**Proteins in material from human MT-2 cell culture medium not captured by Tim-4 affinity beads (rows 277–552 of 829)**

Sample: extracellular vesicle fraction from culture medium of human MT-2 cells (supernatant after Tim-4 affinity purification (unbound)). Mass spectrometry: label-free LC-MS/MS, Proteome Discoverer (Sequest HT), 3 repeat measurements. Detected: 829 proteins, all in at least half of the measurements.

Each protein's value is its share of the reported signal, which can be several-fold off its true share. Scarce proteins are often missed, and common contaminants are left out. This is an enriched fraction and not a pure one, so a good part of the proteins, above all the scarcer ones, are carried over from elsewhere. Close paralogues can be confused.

• WD repeat-containing protein 1 (WDR1) [O75083]: 0.051%
• UDP-glucose:glycoprotein glucosyltransferase 1 (UGGT1) [Q9NYU2]: 0.051%
• Proteasome activator complex subunit 2 (PSME2) [Q9UL46]: 0.051%
• Proteasome subunit alpha type-1 (PSMA1) [P25786]: 0.05%
• Eukaryotic translation initiation factor 3 subunit C (EIF3C) [Q99613]: 0.05%
• Large ribosomal subunit protein eL24 (RPL24) [P83731]: 0.05%
• Small nuclear ribonucleoprotein Sm D2 (SNRPD2) [P62316]: 0.049%
• Exportin-5 (XPO5) [Q9HAV4]: 0.048%
• AP-1 complex subunit mu-1 (AP1M1) [Q9BXS5]: 0.048%
• Oxysterol-binding protein 1 (OSBP) [P22059]: 0.048%
• Calcium/calmodulin-dependent protein kinase type II subunit delta (CAMK2D) [Q13557]: 0.048%
• Small ribosomal subunit protein uS12 (RPS23) [P62266]: 0.047%
• Cullin-3 (CUL3) [Q13618]: 0.046%
• Large ribosomal subunit protein eL33 (RPL35A) [P18077]: 0.046%
• Clustered mitochondria protein homolog (CLUH) [O75153]: 0.046%
• Large ribosomal subunit protein uL23 (RPL23A) [P62750]: 0.046%
• Coatomer subunit gamma-1 (COPG1) [Q9Y678]: 0.046%
• Serine/threonine-protein phosphatase 2A 55 kDa regulatory subunit B alpha isoform (PPP2R2A) [P63151]: 0.046%
• ADP-ribosylation factor 3 (ARF3) [P61204]: 0.045%
• Fructose-bisphosphate aldolase A (ALDOA) [P04075]: 0.045%
• Small ribosomal subunit protein eS25 (RPS25) [P62851]: 0.045%
• Ribonucleoside-diphosphate reductase large subunit (RRM1) [P23921]: 0.045%
• Heterogeneous nuclear ribonucleoprotein H (HNRNPH1) [P31943]: 0.044%
• Small ribosomal subunit protein eS19 (RPS19) [P39019]: 0.044%
• Dual E2 ubiquitin-conjugating enzyme/E3 ubiquitin-protein ligase BIRC6 (BIRC6) [Q9NR09]: 0.044%
• Rab GTPase-activating protein 1-like (RABGAP1L) [Q5R372]: 0.044%
• Probable ATP-dependent RNA helicase DDX6 (DDX6) [P26196]: 0.044%
• 1-phosphatidylinositol 4,5-bisphosphate phosphodiesterase gamma-1 (PLCG1) [P19174]: 0.043%
• Actin-related protein 2/3 complex subunit 5 (ARPC5) [O15511]: 0.043%
• Serine/threonine-protein phosphatase 2A catalytic subunit beta isoform (PPP2CB) [P62714]: 0.042%
• Dynamin-1-like protein (DNM1L) [O00429]: 0.041%
• Centromere/kinetochore protein zw10 homolog (ZW10) [O43264]: 0.041%
• DNA replication licensing factor MCM5 (MCM5) [P33992]: 0.041%
• Ribose-5-phosphate isomerase (RPIA) [P49247]: 0.041%
• Proteasome subunit beta type-2 (PSMB2) [P49721]: 0.041%
• Myosin light polypeptide 6 (MYL6) [P60660]: 0.04%
• Proteasome subunit beta type-5 (PSMB5) [P28074]: 0.04%
• Protein flightless-1 homolog (FLII) [Q13045]: 0.04%
• Prelamin-A/C (LMNA) [P02545]: 0.04%
• Histone H3.3 (H3-3A) [P84243]: 0.04%
• Regulator of nonsense transcripts 1 (UPF1) [Q92900]: 0.04%
• Filamin-B (FLNB) [O75369]: 0.039%
• Vacuolar protein sorting-associated protein 35 (VPS35) [Q96QK1]: 0.039%
• Glutathione S-transferase P (GSTP1) [P09211]: 0.039%
• AP-2 complex subunit alpha-2 (AP2A2) [O94973]: 0.039%
• Spliceosome RNA helicase DDX39B (DDX39B) [Q13838]: 0.039%
• Dynactin subunit 2 (DCTN2) [Q13561]: 0.039%
• Agrin (AGRN) [O00468]: 0.038%
• Lysine--tRNA ligase (KARS1) [Q15046]: 0.038%
• Large ribosomal subunit protein uL24 (RPL26) [P61254]: 0.038%
• Ubiquitin carboxyl-terminal hydrolase 7 (USP7) [Q93009]: 0.038%
• Peroxiredoxin-2 (PRDX2) [P32119]: 0.038%
• Complement C4-A (C4A) [P0C0L4]: 0.038%
• Ubiquitin carboxyl-terminal hydrolase 5 (USP5) [P45974]: 0.038%
• Dynactin subunit 1 (DCTN1) [Q14203]: 0.038%
• 26S proteasome non-ATPase regulatory subunit 4 (PSMD4) [P55036]: 0.037%
• Small ribosomal subunit protein uS19 (RPS15) [P62841]: 0.037%
• Tyrosine--tRNA ligase, cytoplasmic (YARS1) [P54577]: 0.037%
• Prefoldin subunit 5 (PFDN5) [Q99471]: 0.036%
• Engulfment and cell motility protein 1 (ELMO1) [Q92556]: 0.036%
• Peroxiredoxin-1 (PRDX1) [Q06830]: 0.036%
• 26S proteasome non-ATPase regulatory subunit 5 (PSMD5) [Q16401]: 0.036%
• Protein arginine N-methyltransferase 5 (PRMT5) [O14744]: 0.036%
• Proteasome maturation protein (POMP) [Q9Y244]: 0.035%
• Phosphoribosyl pyrophosphate synthase-associated protein 2 (PRPSAP2) [O60256]: 0.035%
• 6-phosphogluconate dehydrogenase, decarboxylating (PGD) [P52209]: 0.034%
• Small nuclear ribonucleoprotein E (SNRPE) [P62304]: 0.034%
• Histone-binding protein RBBP4 (RBBP4) [Q09028]: 0.034%
• Probable carboxypeptidase X1 (CPXM1) [Q96SM3]: 0.034%
• F-actin-capping protein subunit beta (CAPZB) [P47756]: 0.034%
• Proteasome assembly chaperone 1 (PSMG1) [O95456]: 0.033%
• Aldehyde dehydrogenase family 16 member A1 (ALDH16A1) [Q8IZ83]: 0.033%
• Calcyclin-binding protein (CACYBP) [Q9HB71]: 0.033%
• Pigment epithelium-derived factor (SERPINF1) [P36955]: 0.033%
• Eukaryotic translation initiation factor 3 subunit K (EIF3K) [Q9UBQ5]: 0.033%
• Thioredoxin-like protein 1 (TXNL1) [O43396]: 0.032%
• Insulin-like growth factor 2 mRNA-binding protein 1 (IGF2BP1) [Q9NZI8]: 0.032%
• Actin-related protein 2/3 complex subunit 5-like protein (ARPC5L) [Q9BPX5]: 0.031%
• Nucleoprotein TPR (TPR) [P12270]: 0.031%
• 116 kDa U5 small nuclear ribonucleoprotein component (EFTUD2) [Q15029]: 0.031%
• ATP-dependent RNA helicase DDX1 (DDX1) [Q92499]: 0.031%
• Ribose-phosphate pyrophosphokinase 2 (PRPS2) [P11908]: 0.031%
• Ras-related protein Rab-1B (RAB1B) [Q9H0U4]: 0.031%
• Alpha-actinin-1 (ACTN1) [P12814]: 0.031%
• Protein transport protein Sec23B (SEC23B) [Q15437]: 0.031%
• Signal recognition particle subunit SRP68 (SRP68) [Q9UHB9]: 0.03%
• Splicing factor 3B subunit 1 (SF3B1) [O75533]: 0.03%
• Septin-11 (SEPTIN11) [Q9NVA2]: 0.03%
• Large ribosomal subunit protein eL34 (RPL34) [P49207]: 0.03%
• Aminoacyl tRNA synthase complex-interacting multifunctional protein 2 (AIMP2) [Q13155]: 0.03%
• Caprin-1 (CAPRIN1) [Q14444]: 0.029%
• N-alpha-acetyltransferase 10 (NAA10) [P41227]: 0.029%
• Septin-7 (SEPTIN7) [Q16181]: 0.029%
• Exportin-T (XPOT) [O43592]: 0.029%
• Large ribosomal subunit protein uL2 (RPL8) [P62917]: 0.029%
• Eukaryotic translation initiation factor 5B (EIF5B) [O60841]: 0.029%
• Small nuclear ribonucleoprotein Sm D3 (SNRPD3) [P62318]: 0.029%
• TNF receptor-associated factor 1 (TRAF1) [Q13077]: 0.028%
• Protein diaphanous homolog 1 (DIAPH1) [O60610]: 0.028%
• Eukaryotic translation initiation factor 3 subunit I (EIF3I) [Q13347]: 0.028%
• Eukaryotic peptide chain release factor GTP-binding subunit ERF3A (GSPT1) [P15170]: 0.028%
• Large ribosomal subunit protein eL38 (RPL38) [P63173]: 0.028%
• (E3-independent) E2 ubiquitin-conjugating enzyme (UBE2O) [Q9C0C9]: 0.028%
• Profilin-1 (PFN1) [P07737]: 0.028%
• Heterogeneous nuclear ribonucleoprotein R (HNRNPR) [O43390]: 0.028%
• Neutral alpha-glucosidase AB (GANAB) [Q14697]: 0.028%
• Eukaryotic translation initiation factor 3 subunit H (EIF3H) [O15372]: 0.028%
• Eukaryotic translation initiation factor 3 subunit E (EIF3E) [P60228]: 0.027%
• Serine/threonine-protein kinase 4 (STK4) [Q13043]: 0.027%
• Signal transducer and activator of transcription 3 (STAT3) [P40763]: 0.027%
• Heterogeneous nuclear ribonucleoproteins C1/C2 (HNRNPC) [P07910]: 0.027%
• Protein Niban 1 (NIBAN1) [Q9BZQ8]: 0.027%
• RNA cytosine C(5)-methyltransferase NSUN2 (NSUN2) [Q08J23]: 0.027%
• COP9 signalosome complex subunit 5 (COPS5) [Q92905]: 0.026%
• Glutamine--tRNA ligase (QARS1) [P47897]: 0.026%
• Large ribosomal subunit protein uL14 (RPL23) [P62829]: 0.026%
• C-Jun-amino-terminal kinase-interacting protein 4 (SPAG9) [O60271]: 0.026%
• DnaJ homolog subfamily A member 1 (DNAJA1) [P31689]: 0.026%
• Puromycin-sensitive aminopeptidase (NPEPPS) [P55786]: 0.026%
• Fibulin-1 (FBLN1) [P23142]: 0.026%
• CD70 antigen (CD70) [P32970]: 0.026%
• COP9 signalosome complex subunit 8 (COPS8) [Q99627]: 0.026%
• Eukaryotic translation initiation factor 3 subunit G (EIF3G) [O75821]: 0.025%
• Signal recognition particle subunit SRP72 (SRP72) [O76094]: 0.025%
• Large ribosomal subunit protein uL15 (RPL27A) [P46776]: 0.025%
• Dedicator of cytokinesis protein 2 (DOCK2) [Q92608]: 0.025%
• Small ribosomal subunit protein eS28 (RPS28) [P62857]: 0.025%
• Kinectin (KTN1) [Q86UP2]: 0.025%
• Hexokinase-1 (HK1) [P19367]: 0.024%
• Cullin-4B (CUL4B) [Q13620]: 0.024%
• Cullin-2 (CUL2) [Q13617]: 0.024%
• Serine/threonine-protein phosphatase 5 (PPP5C) [P53041]: 0.024%
• Huntingtin-interacting protein K (HYPK) [Q9NX55]: 0.024%
• Prefoldin subunit 4 (PFDN4) [Q9NQP4]: 0.024%
• Ribosome biogenesis protein WDR12 (WDR12) [Q9GZL7]: 0.024%
• Proteasome subunit beta type-10 (PSMB10) [P40306]: 0.024%
• Histone-arginine methyltransferase CARM1 (CARM1) [Q86X55]: 0.024%
• Protein mono-ADP-ribosyltransferase PARP4 (PARP4) [Q9UKK3]: 0.024%
• Galectin-1 (LGALS1) [P09382]: 0.023%
• AP-1 complex subunit gamma-1 (AP1G1) [O43747]: 0.023%
• Adenine phosphoribosyltransferase (APRT) [P07741]: 0.023%
• Eukaryotic translation elongation factor 1 epsilon-1 (EEF1E1) [O43324]: 0.023%
• Large proline-rich protein BAG6 (BAG6) [P46379]: 0.023%
• Chloride intracellular channel protein 1 (CLIC1) [O00299]: 0.023%
• HLA class I histocompatibility antigen, B alpha chain (HLA-B) [P01889]: 0.023%
• Clathrin light chain A (CLTA) [P09496]: 0.023%
• Nascent polypeptide-associated complex subunit alpha (NACA) [Q13765]: 0.023%
• Ataxin-10 (ATXN10) [Q9UBB4]: 0.022%
• Proteasome subunit beta type-8 (PSMB8) [P28062]: 0.022%
• Myosin regulatory light chain 12B (MYL12B) [O14950]: 0.022%
• E3 ubiquitin-protein ligase RNF213 (RNF213) [Q63HN8]: 0.022%
• Phosphoglycerate mutase 1 (PGAM1) [P18669]: 0.022%
• Aminoacyl tRNA synthase complex-interacting multifunctional protein 1 (AIMP1) [Q12904]: 0.022%
• 14-3-3 protein zeta/delta (YWHAZ) [P63104]: 0.022%
• Cold shock domain-containing protein E1 (CSDE1) [O75534]: 0.022%
• RNA-binding protein RO60 (RO60) [P10155]: 0.022%
• Phosducin-like protein 3 (PDCL3) [Q9H2J4]: 0.022%
• Histone H2B type 2-F (H2BC18) [Q5QNW6]: 0.021%
• Elongation factor 1-alpha 2 (EEF1A2) [Q05639]: 0.021%
• Kinesin light chain 1 (KLC1) [Q07866]: 0.021%
• Ras-related protein Rab-10 (RAB10) [P61026]: 0.021%
• Large ribosomal subunit protein uL18 (RPL5) [P46777]: 0.021%
• ATP-dependent RNA helicase DHX15 (DHX15) [O43143]: 0.021%
• Protein arginine N-methyltransferase 3 (PRMT3) [O60678]: 0.02%
• Serine/threonine-protein phosphatase PP1-beta catalytic subunit (PPP1CB) [P62140]: 0.02%
• Leucine-rich repeat flightless-interacting protein 1 (LRRFIP1) [Q32MZ4]: 0.02%
• Band 4.1-like protein 2 (EPB41L2) [O43491]: 0.02%
• RNA-splicing ligase RtcB homolog (RTCB) [Q9Y3I0]: 0.02%
• Casein kinase II subunit alpha (CSNK2A1) [P68400]: 0.02%
• Tropomyosin alpha-4 chain (TPM4) [P67936]: 0.02%
• NudC domain-containing protein 1 (NUDCD1) [Q96RS6]: 0.019%
• Heterogeneous nuclear ribonucleoprotein D0 (HNRNPD) [Q14103]: 0.019%
• Tyrosine-protein phosphatase non-receptor type 11 (PTPN11) [Q06124]: 0.019%
• Coatomer subunit zeta-1 (COPZ1) [P61923]: 0.019%
• Formin-like protein 1 (FMNL1) [O95466]: 0.019%
• Proteasome subunit beta type-7 (PSMB7) [Q99436]: 0.019%
• Transcription factor BTF3 (BTF3) [P20290]: 0.019%
• Exportin-7 (XPO7) [Q9UIA9]: 0.019%
• Ras association domain-containing protein 2 (RASSF2) [P50749]: 0.019%
• Peptidyl-prolyl cis-trans isomerase A (PPIA) [P62937]: 0.019%
• Transportin-3 (TNPO3) [Q9Y5L0]: 0.019%
• Platelet-activating factor acetylhydrolase IB subunit beta (PAFAH1B1) [P43034]: 0.018%
• Developmentally-regulated GTP-binding protein 1 (DRG1) [Q9Y295]: 0.018%
• Activator of 90 kDa heat shock protein ATPase homolog 1 (AHSA1) [O95433]: 0.018%
• Septin-9 (SEPTIN9) [Q9UHD8]: 0.018%
• Importin subunit alpha-1 (KPNA2) [P52292]: 0.018%
• Heterogeneous nuclear ribonucleoprotein A1 (HNRNPA1) [P09651]: 0.018%
• H/ACA ribonucleoprotein complex subunit DKC1 (DKC1) [O60832]: 0.018%
• Programmed cell death protein 4 (PDCD4) [Q53EL6]: 0.018%
• Ubiquitin carboxyl-terminal hydrolase isozyme L5 (UCHL5) [Q9Y5K5]: 0.018%
• Large ribosomal subunit protein eL22 (RPL22) [P35268]: 0.017%
• Rho GTPase-activating protein 1 (ARHGAP1) [Q07960]: 0.017%
• Adenylosuccinate synthetase isozyme 2 (ADSS2) [P30520]: 0.017%
• Multifunctional procollagen lysine hydroxylase and glycosyltransferase LH3 (PLOD3) [O60568]: 0.017%
• Early endosome antigen 1 (EEA1) [Q15075]: 0.017%
• Importin-9 (IPO9) [Q96P70]: 0.017%
• Glucose-6-phosphate isomerase (GPI) [P06744]: 0.017%
• Eukaryotic peptide chain release factor subunit 1 (ETF1) [P62495]: 0.017%
• Signal transducer and activator of transcription 5A (STAT5A) [P42229]: 0.017%
• Inositol polyphosphate 1-phosphatase (INPP1) [P49441]: 0.017%
• Glycogen phosphorylase, brain form (PYGB) [P11216]: 0.017%
• F-actin-capping protein subunit alpha-2 (CAPZA2) [P47755]: 0.016%
• BRISC and BRCA1-A complex member 2 (BABAM2) [Q9NXR7]: 0.016%
• Aldo-keto reductase family 1 member B1 (AKR1B1) [P15121]: 0.016%
• Small ribosomal subunit protein eS12 (RPS12) [P25398]: 0.016%
• Lipopolysaccharide-responsive and beige-like anchor protein (LRBA) [P50851]: 0.016%
• Gephyrin (GPHN) [Q9NQX3]: 0.016%
• Spermidine synthase (SRM) [P19623]: 0.015%
• Coiled-coil domain-containing protein 6 (CCDC6) [Q16204]: 0.015%
• Serine/arginine-rich splicing factor 1 (SRSF1) [Q07955]: 0.015%
• Serine/arginine-rich splicing factor 3 (SRSF3) [P84103]: 0.015%
• Periodic tryptophan protein 1 homolog (PWP1) [Q13610]: 0.015%
• ATP-binding cassette sub-family E member 1 (ABCE1) [P61221]: 0.015%
• Nuclear migration protein nudC (NUDC) [Q9Y266]: 0.015%
• Cell cycle and apoptosis regulator protein 2 (CCAR2) [Q8N163]: 0.015%
• BAG family molecular chaperone regulator 2 (BAG2) [O95816]: 0.015%
• Hsp70-binding protein 1 (HSPBP1) [Q9NZL4]: 0.015%
• Polypyrimidine tract-binding protein 1 (PTBP1) [P26599]: 0.015%
• Leukocyte elastase inhibitor (SERPINB1) [P30740]: 0.015%
• EH domain-containing protein 1 (EHD1) [Q9H4M9]: 0.015%
• Leucine--tRNA ligase, cytoplasmic (LARS1) [Q9P2J5]: 0.015%
• Zinc finger protein ZPR1 (ZPR1) [O75312]: 0.015%
• Poly [ADP-ribose] polymerase 1 (PARP1) [P09874]: 0.015%
• Eukaryotic translation initiation factor 6 (EIF6) [P56537]: 0.015%
• Tubulin--tyrosine ligase-like protein 12 (TTLL12) [Q14166]: 0.014%
• Uridine 5'-monophosphate synthase (UMPS) [P11172]: 0.014%
• Cation-independent mannose-6-phosphate receptor (IGF2R) [P11717]: 0.014%
• Nuclear mitotic apparatus protein 1 (NUMA1) [Q14980]: 0.014%
• V-type proton ATPase subunit H (ATP6V1H) [Q9UI12]: 0.014%
• Histone-binding protein RBBP7 (RBBP7) [Q16576]: 0.014%
• Ubiquitin carboxyl-terminal hydrolase 14 (USP14) [P54578]: 0.014%
• Translation initiation factor eIF2B subunit beta (EIF2B2) [P49770]: 0.014%
• Translation initiation factor eIF2B subunit alpha (EIF2B1) [Q14232]: 0.013%
• Tyrosine-protein kinase ZAP-70 (ZAP70) [P43403]: 0.013%
• Heterogeneous nuclear ribonucleoprotein K (HNRNPK) [P61978]: 0.013%
• Ras-related protein Rab-11A (RAB11A) [P62491]: 0.013%
• Rab3 GTPase-activating protein catalytic subunit (RAB3GAP1) [Q15042]: 0.013%
• Protein transport protein Sec24C (SEC24C) [P53992]: 0.013%
• Eukaryotic translation initiation factor 2 subunit 2 (EIF2S2) [P20042]: 0.013%
• Ras-related protein Rab-2A (RAB2A) [P61019]: 0.013%
• Nuclear receptor-binding protein (NRBP1) [Q9UHY1]: 0.012%
• 26S proteasome non-ATPase regulatory subunit 10 (PSMD10) [O75832]: 0.012%
• Programmed cell death 6-interacting protein (PDCD6IP) [Q8WUM4]: 0.012%
• Structural maintenance of chromosomes protein 2 (SMC2) [O95347]: 0.012%
• AP-2 complex subunit beta (AP2B1) [P63010]: 0.012%
• Procollagen-lysine,2-oxoglutarate 5-dioxygenase 1 (PLOD1) [Q02809]: 0.012%
• Calmodulin-1 (CALM1) [P0DP23]: 0.012%
• Polyadenylate-binding protein 4 (PABPC4) [Q13310]: 0.012%
• Elongator complex protein 1 (ELP1) [O95163]: 0.012%
• Biliverdin reductase A (BLVRA) [P53004]: 0.012%
• SERPINE1 mRNA-binding protein 1 (SERBP1) [Q8NC51]: 0.012%
• Hypoxanthine-guanine phosphoribosyltransferase (HPRT1) [P00492]: 0.012%
• Ras-related protein Rab-7a (RAB7A) [P51149]: 0.012%
• cAMP-dependent protein kinase type I-alpha regulatory subunit (PRKAR1A) [P10644]: 0.012%
• Ubiquitin carboxyl-terminal hydrolase 4 (USP4) [Q13107]: 0.012%
• Ankyrin repeat and BTB/POZ domain-containing protein 2 (ABTB2) [Q8N961]: 0.012%
• Ubiquitin thioesterase OTUB1 (OTUB1) [Q96FW1]: 0.011%
• CAP-Gly domain-containing linker protein 1 (CLIP1) [P30622]: 0.011%
• MMS19 nucleotide excision repair protein homolog (MMS19) [Q96T76]: 0.011%
• NSFL1 cofactor p47 (NSFL1C) [Q9UNZ2]: 0.011%
• Ezrin (EZR) [P15311]: 0.011%
• RNA transcription, translation and transport factor protein (RTRAF) [Q9Y224]: 0.011%
• V-type proton ATPase subunit B, brain isoform (ATP6V1B2) [P21281]: 0.011%
• Methylosome subunit pICln (CLNS1A) [P54105]: 0.011%
• Cleavage and polyadenylation specificity factor subunit 1 (CPSF1) [Q10570]: 0.011%
• Rab3 GTPase-activating protein non-catalytic subunit (RAB3GAP2) [Q9H2M9]: 0.011%
• Cytoplasmic FMR1-interacting protein 1 (CYFIP1) [Q7L576]: 0.011%
• Poly(rC)-binding protein 2 (PCBP2) [Q15366]: 0.011%
• Amidophosphoribosyltransferase (PPAT) [Q06203]: 0.011%
• Coatomer subunit epsilon (COPE) [O14579]: 0.011%
• GMP reductase 2 (GMPR2) [Q9P2T1]: 0.011%
• Elongation factor-like GTPase 1 (EFL1) [Q7Z2Z2]: 0.011%
• Barrier-to-autointegration factor (BANF1) [O75531]: 0.011%
• 5'-AMP-activated protein kinase subunit gamma-1 (PRKAG1) [P54619]: 0.011%
• Ran GTPase-activating protein 1 (RANGAP1) [P46060]: 0.011%
• Large ribosomal subunit protein eL36 (RPL36) [Q9Y3U8]: 0.011%